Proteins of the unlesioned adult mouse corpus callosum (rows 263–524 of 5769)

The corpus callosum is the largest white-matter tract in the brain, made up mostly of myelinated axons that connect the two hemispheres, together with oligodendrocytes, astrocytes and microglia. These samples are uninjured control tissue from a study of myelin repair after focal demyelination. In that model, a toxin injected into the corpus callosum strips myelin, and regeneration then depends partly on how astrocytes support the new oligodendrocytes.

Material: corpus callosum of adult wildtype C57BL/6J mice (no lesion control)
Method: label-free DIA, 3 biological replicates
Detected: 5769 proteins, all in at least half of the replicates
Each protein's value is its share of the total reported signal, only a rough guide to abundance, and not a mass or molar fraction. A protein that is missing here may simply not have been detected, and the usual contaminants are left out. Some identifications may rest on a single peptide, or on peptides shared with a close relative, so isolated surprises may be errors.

rank	symbol	protein	share (%)
263	Atp5pb	ATP synthase peripheral stalk subunit b, mitochondrial	0.056
264	Septin5	Septin-5	0.055
265	Add1	Alpha-adducin	0.055
266	Oxct1	Succinyl-CoA:3-ketoacid coenzyme A transferase 1, mitochondrial	0.055
267	Septin7	Septin-7	0.055
268	Add2	Beta-adducin	0.055
269	Pdxk	Pyridoxal kinase	0.055
270	Ogdhl	Ogdhl protein	0.055
271	Phb1	Prohibitin 1	0.055
272	Cox6b1	Cytochrome c oxidase subunit 6B1	0.054
273	Rac1	Ras-related C3 botulinum toxin substrate 1	0.054
274	Dlg4	Disks large homolog 4	0.054
275	Cct3	T-complex protein 1 subunit gamma	0.053
276	Capza2	F-actin-capping protein subunit alpha-2	0.053
277	Tufm	Elongation factor Tu, mitochondrial	0.053
278	Cct8	T-complex protein 1 subunit theta	0.053
279	Dlst	Dihydrolipoyllysine-residue succinyltransferase component of 2-oxoglutarate dehydrogenase complex, mitochondrial	0.052
280	Tenm2	Teneurin-2	0.052
281	Arpc1a	Actin-related protein 2/3 complex subunit 1A	0.052
282	Prkar2b	cAMP-dependent protein kinase type II-beta regulatory subunit	0.052
283	Cntnap1	Contactin-associated protein 1	0.051
284	Slc3a2	Amino acid transporter heavy chain SLC3A2	0.051
285	Stip1	Stress-induced-phosphoprotein 1	0.051
286	Mtch2	Mitochondrial carrier homolog 2	0.051
287	Atp1b2	Sodium/potassium-transporting ATPase subunit beta-2	0.051
288	Bsn	Protein bassoon	0.05
289	Ndufa10	NADH dehydrogenase [ubiquinone] 1 alpha subcomplex subunit 10, mitochondrial	0.05
290	Actn2	Alpha-actinin-2	0.05
291	Opa1	Dynamin-like GTPase OPA1, mitochondrial	0.05
292	Mapk1	Mitogen-activated protein kinase 1	0.05
293	Pc	Pyruvate carboxylase, mitochondrial	0.049
294	Fscn1	Fascin	0.049
295	Arpc4	Actin-related protein 2/3 complex subunit 4	0.049
296	Napb	Beta-soluble NSF attachment protein	0.049
297	Picalm	Phosphatidylinositol-binding clathrin assembly protein	0.049
298	Phgdh	D-3-phosphoglycerate dehydrogenase	0.048
299	Pdxp	Chronophin	0.048
300	Prdx3	Thioredoxin-dependent peroxide reductase, mitochondrial	0.048
301	Tagln3	Transgelin-3	0.048
302	Prkcb	Protein kinase C beta type	0.047
303	Cct2	T-complex protein 1 subunit beta	0.047
304	Cyrib	CYFIP-related Rac1 interactor B	0.047
305	Idh3g	Isocitrate dehydrogenase [NAD] subunit gamma 1, mitochondrial	0.047
306	Tpm3	Tropomyosin alpha-3 chain	0.046
307	Hsp90b1	Endoplasmin	0.046
308	Ube2n	Ubiquitin-conjugating enzyme E2 N	0.046
309	Pclo	Protein piccolo	0.046
310	Dpysl4	Dihydropyrimidinase-related protein 4	0.046
311	Actr2	Actin-related protein 2	0.045
312	Slc4a4	Electrogenic sodium bicarbonate cotransporter 1	0.045
313	Rab14	Ras-related protein Rab-14	0.045
314	Atp6v0d1	V-type proton ATPase subunit d 1	0.045
315	Eif4a1	Eukaryotic initiation factor 4A-I	0.045
316	Gstm5	Glutathione S-transferase Mu 5	0.045
317	Dpysl5	Dihydropyrimidinase-related protein 5	0.044
318	Bcan	Brevican core protein	0.044
319	Rtn4	Reticulon-4	0.044
320	Cyfip2	Cytoplasmic FMR1-interacting protein 2	0.044
321	Tomm70	Mitochondrial import receptor subunit TOM70	0.043
322	Aldh2	Aldehyde dehydrogenase, mitochondrial	0.043
323	Acsl6	Long-chain-fatty-acid--CoA ligase 6	0.043
324	Bdh1	D-beta-hydroxybutyrate dehydrogenase, mitochondrial	0.043
325	Cox5b	Cytochrome c oxidase subunit 5B, mitochondrial	0.042
326	Aldh1l1	Cytosolic 10-formyltetrahydrofolate dehydrogenase	0.042
327	Dpp6	A-type potassium channel modulatory protein DPP6	0.042
328	Acly	ATP-citrate synthase	0.042
329	Pgm2l1	Glucose 1,6-bisphosphate synthase	0.042
330	Wdr7	WD repeat-containing protein 7	0.041
331	Psat1	Phosphoserine aminotransferase	0.041
332	Phf24	PHD finger protein 24	0.041
333	Ywhah	14-3-3 protein eta	0.041
334	Syngr3	Synaptogyrin-3	0.041
335	Rtn3	Reticulon-3	0.041
336	Ndufa4	Cytochrome c oxidase subunit NDUFA4	0.041
337	Rab10	Ras-related protein Rab-10	0.041
338	Kpnb1	Importin subunit beta-1	0.041
339	Tcp1	T-complex protein 1 subunit alpha	0.041
340	Tuba8	Tubulin alpha-8 chain	0.041
341	Vamp2	Vesicle-associated membrane protein 2	0.04
342	Igsf8	Immunoglobulin superfamily member 8	0.04
343	Aldh5a1	Succinate-semialdehyde dehydrogenase, mitochondrial	0.04
344	Atp6v1g2	V-type proton ATPase subunit G 2	0.04
345	Usp14	Ubiquitin carboxyl-terminal hydrolase 14	0.04
346	Hadha	Trifunctional enzyme subunit alpha, mitochondrial	0.04
347	Ndufv2	NADH dehydrogenase [ubiquinone] flavoprotein 2, mitochondrial	0.04
348	Ndufa12	NADH dehydrogenase [ubiquinone] 1 alpha subcomplex subunit 12	0.04
349	Lgi1	Leucine-rich glioma-inactivated protein 1	0.04
350	Cisd1	CDGSH iron-sulfur domain-containing protein 1	0.039
351	Baiap2	BAR/IMD domain-containing adapter protein 2	0.039
352	Omg	Oligodendrocyte-myelin glycoprotein	0.039
353	Hnrnpa2b1	Heterogeneous nuclear ribonucleoproteins A2/B1	0.039
354	Alb	Albumin	0.039
355	Cct4	T-complex protein 1 subunit delta	0.039
356	Hspa4l	Heat shock 70 kDa protein 4L	0.039
357	Dnm3	Dynamin-3	0.038
358	Wdr1	WD repeat-containing protein 1	0.038
359	Rab5c	Ras-related protein Rab-5C	0.038
360	Vps35	Vacuolar protein sorting-associated protein 35	0.038
361	Stmn1	Stathmin	0.038
362	Fabp3	Fatty acid-binding protein, heart	0.038
363	Dhrs7	Dehydrogenase/reductase SDR family member 7	0.038
364	Eef1g	Elongation factor 1-gamma	0.038
365	Ryr2	Ryanodine receptor 2	0.037
366	Cap2	Adenylyl cyclase-associated protein 2	0.037
367	Uqcr10	Cytochrome b-c1 complex subunit 9	0.037
368	Strap	Serine-threonine kinase receptor-associated protein	0.037
369	Cdc42	Cell division control protein 42 homolog	0.037
370	Gria2	Glutamate receptor 2	0.037
371	Septin3	Neuronal-specific septin-3	0.037
372	Gnaq	Guanine nucleotide-binding protein G(q) subunit alpha	0.037
373	Actn1	Alpha-actinin-1	0.037
374	Napg	Gamma-soluble NSF attachment protein	0.037
375	Ehd3	EH domain-containing protein 3	0.037
376	Ddah1	N(G),N(G)-dimethylarginine dimethylaminohydrolase 1	0.037
377	Capzb	F-actin-capping protein subunit beta	0.036
378	Sdhb	Succinate dehydrogenase [ubiquinone] iron-sulfur subunit, mitochondrial	0.036
379	Efhd2	EF-hand domain-containing protein D2	0.036
380	Hnrnpk	Heterogeneous nuclear ribonucleoprotein K	0.036
381	Anxa5	Annexin A5	0.036
382	Ahcyl2	Putative adenosylhomocysteinase 3	0.036
383	Septin11	Septin-11	0.036
384	Ndufb10	NADH dehydrogenase [ubiquinone] 1 beta subcomplex subunit 10	0.036
385	Atp6v1d	V-type proton ATPase subunit D	0.036
386	Atp5me	ATP synthase F(0) complex subunit e, mitochondrial	0.036
387	Stx1a	Syntaxin-1A	0.035
388	Cap1	Adenylyl cyclase-associated protein 1	0.035
389	Rab11b	Ras-related protein Rab-11B	0.035
390	Sptbn4	Spectrin beta chain	0.035
391	Dctn1	Dynactin subunit 1	0.035
392	Nefh	Neurofilament heavy polypeptide	0.035
393	Gna11	Guanine nucleotide-binding protein subunit alpha-11	0.035
394	Fam98b	Protein FAM98B	0.035
395	Canx	Calnexin	0.034
396	Dynll2	Dynein light chain 2, cytoplasmic	0.034
397	Rap1b	Ras-related protein Rap-1b	0.034
398	Aak1	AP2-associated protein kinase 1	0.034
399	Ctnna2	Catenin alpha-2	0.034
400	Ctnnb1	Catenin beta-1	0.034
401	Scrn1	Secernin-1	0.034
402	Vamp3	Vesicle-associated membrane protein 3	0.033
403	Coro1a	Coronin-1A	0.033
404	Calr	Calreticulin	0.033
405	Otub1	Ubiquitin thioesterase OTUB1	0.033
406	Park7	Parkinson disease protein 7 homolog	0.032
407	Dbn1	Drebrin	0.032
408	Actr3b	Actin-related protein 3B	0.032
409	Actr1b	Beta-centractin	0.032
410	Matr3	Matrin-3	0.032
411	Ak1	Adenylate kinase isoenzyme 1	0.032
412	Tmod2	Tropomodulin-2	0.032
413	Cd47	Leukocyte surface antigen CD47	0.032
414	Cldn11	Claudin-11	0.031
415	Syngr1	Synaptogyrin-1	0.031
416	Gpm6b	Neuronal membrane glycoprotein M6-b	0.031
417	Mtor	Serine/threonine-protein kinase mTOR	0.031
418	Ntm	Neurotrimin	0.031
419	Akr1a1	Aldo-keto reductase family 1 member A1	0.031
420	Pgm1	Phosphoglucomutase-1	0.031
421	Mapre3	Microtubule-associated protein RP/EB family member 3	0.031
422	Cct7	T-complex protein 1 subunit eta	0.031
423	Hnrnpa3	Heterogeneous nuclear ribonucleoprotein A3	0.031
424	Trio	Triple functional domain protein	0.031
425	Ctbp1	C-terminal-binding protein 1	0.031
426	Ran	GTP-binding nuclear protein Ran	0.031
427	Ndufb9	NADH dehydrogenase [ubiquinone] 1 beta subcomplex subunit 9	0.03
428	Gnaz	Guanine nucleotide-binding protein G(z) subunit alpha	0.03
429	Nrxn3	Neurexin-3	0.03
430	Rab6a	Ras-related protein Rab-6A	0.029
431	Sv2b	Synaptic vesicle glycoprotein 2B	0.029
432	Dctn2	Dynactin subunit 2	0.029
433	Pafah1b2	Platelet-activating factor acetylhydrolase IB subunit alpha2	0.029
434	Srcin1	SRC kinase signaling inhibitor 1	0.029
435	Usp7	Ubiquitin carboxyl-terminal hydrolase 7	0.029
436	Glo1	Lactoylglutathione lyase	0.029
437	Gap43	Neuromodulin	0.029
438	Impa1	Inositol monophosphatase 1	0.029
439	Fabp5	Fatty acid-binding protein 5	0.029
440	Camk2g	Calcium/calmodulin-dependent protein kinase type II subunit gamma	0.029
441	Lsamp	Limbic system-associated membrane protein	0.028
442	Cct5	T-complex protein 1 subunit epsilon	0.028
443	Dclk1	Serine/threonine-protein kinase DCLK1	0.028
444	Hyou1	Hypoxia up-regulated protein 1	0.028
445	Calm1/Calm2/Calm3	Calmodulin-1	0.028
446	Aldh6a1	Methylmalonate-semialdehyde/malonate-semialdehyde dehydrogenase [acylating], mitochondrial	0.028
447	Dstn	Destrin	0.028
448	Dlg2	Disks large homolog 2	0.028
449	Palm	Paralemmin-1	0.028
450	Ganab	Neutral alpha-glucosidase AB	0.027
451	Ppp1r7	Protein phosphatase 1 regulatory subunit 7	0.027
452	Epb41l1	Band 4.1-like protein 1	0.027
453	Slc8a2	Sodium/calcium exchanger 2	0.027
454	Macf1	Microtubule-actin cross-linking factor 1, isoforms 1/2/3/4	0.027
455	Taldo1	Transaldolase	0.027
456	Cbr1	Carbonyl reductase [NADPH] 1	0.027
457	Fth1	Ferritin heavy chain	0.026
458	Rps3	Small ribosomal subunit protein uS3	0.026
459	Cpne5	Copine-5	0.026
460	Enpp6	Glycerophosphocholine cholinephosphodiesterase ENPP6	0.026
461	Pura	Transcriptional activator protein Pur-alpha	0.026
462	Hint1	Adenosine 5'-monophosphoramidase HINT1	0.026
463	Nrcam	Neuronal cell adhesion molecule	0.026
464	Rdx	Radixin	0.026
465	Sbf1	Myotubularin-related protein 5	0.026
466	Sptb	Spectrin beta chain, erythrocytic	0.026
467	Etfb	Electron transfer flavoprotein subunit beta	0.026
468	Lap3	Cytosol aminopeptidase	0.026
469	Map1lc3a	Microtubule-associated protein 1 light chain 3 alpha	0.026
470	Aars1	Alanine--tRNA ligase, cytoplasmic	0.026
471	Ank3	Ankyrin-3	0.026
472	Aldh7a1	Alpha-aminoadipic semialdehyde dehydrogenase	0.025
473	Oxr1	Oxidation resistance protein 1	0.025
474	Sv2a	Synaptic vesicle glycoprotein 2A	0.025
475	Ap3d1	AP-3 complex subunit delta-1	0.025
476	Ctsd	Cathepsin D	0.025
477	Slc4a10	Sodium-driven chloride bicarbonate exchanger	0.025
478	Mpp2	MAGUK p55 subfamily member 2	0.025
479	Ola1	Obg-like ATPase 1	0.025
480	Pde2a	cGMP-dependent 3',5'-cyclic phosphodiesterase	0.025
481	Pi4ka	Phosphatidylinositol 4-kinase alpha	0.025
482	Cryab	Alpha-crystallin B chain	0.025
483	Hprt1	Hypoxanthine-guanine phosphoribosyltransferase	0.025
484	Etfa	Electron transfer flavoprotein subunit alpha, mitochondrial	0.025
485	Cpne6	Copine-6	0.024
486	Cacna2d1	Voltage-dependent calcium channel subunit alpha-2/delta-1	0.024
487	Atp8a1	Phospholipid-transporting ATPase IA	0.024
488	Nbea	Neurobeachin	0.024
489	Map2k1	Dual specificity mitogen-activated protein kinase kinase 1	0.024
490	Sirpa	Tyrosine-protein phosphatase non-receptor type substrate 1	0.024
491	Lancl2	LanC-like protein 2	0.024
492	Kcnab2	Voltage-gated potassium channel subunit beta-2	0.024
493	Ube2v1	Ubiquitin-conjugating enzyme E2 variant 1	0.024
494	Cox6a1	Cytochrome c oxidase subunit 6A1, mitochondrial	0.024
495	Ndufs8	NADH dehydrogenase [ubiquinone] iron-sulfur protein 8, mitochondrial	0.024
496	Rala	Ras-related protein Ral-A	0.024
497	Itpr1	Inositol 1,4,5-trisphosphate-gated calcium channel ITPR1	0.024
498	Rhoa	Transforming protein RhoA	0.023
499	Letm1	Mitochondrial proton/calcium exchanger protein	0.023
500	Itpka	Inositol-trisphosphate 3-kinase A	0.023
501	Uqcrb	Cytochrome b-c1 complex subunit 7	0.023
502	Gpd1l	Glycerol-3-phosphate dehydrogenase 1-like protein	0.023
503	Glod4	Glyoxalase domain-containing protein 4	0.023
504	Sh3glb2	Endophilin-B2	0.023
505	Pacs1	Phosphofurin acidic cluster sorting protein 1	0.023
506	Icam5	Intercellular adhesion molecule 5	0.023
507	Ap3b2	AP-3 complex subunit beta-2	0.023
508	Dnajc6	Auxilin	0.023
509	Atp2b3	Calcium-transporting ATPase	0.023
510	Idh1	Isocitrate dehydrogenase [NADP] cytoplasmic	0.023
511	Rph3a	Rabphilin-3A	0.023
512	Nipsnap2	Protein NipSnap homolog 2	0.023
513	Tubb1	Tubulin beta-1 chain	0.023
514	Ppp3cb	Serine/threonine-protein phosphatase 2B catalytic subunit beta isoform	0.023
515	Txn	Thioredoxin	0.023
516	Hras	GTPase HRas	0.023
517	Auh	Methylglutaconyl-CoA hydratase, mitochondrial	0.022
518	Me3	NADP-dependent malic enzyme, mitochondrial	0.022
519	Usp9x	Ubiquitin carboxyl-terminal hydrolase 9X	0.022
520	Epb41l2	Band 4.1-like protein 2	0.022
521	Lrpprc	Leucine-rich PPR motif-containing protein, mitochondrial	0.022
522	Ndufa5	NADH dehydrogenase [ubiquinone] 1 alpha subcomplex subunit 5	0.022
523	Pafah1b1	Platelet-activating factor acetylhydrolase IB subunit beta	0.022
524	Rida	2-iminobutanoate/2-iminopropanoate deaminase	0.022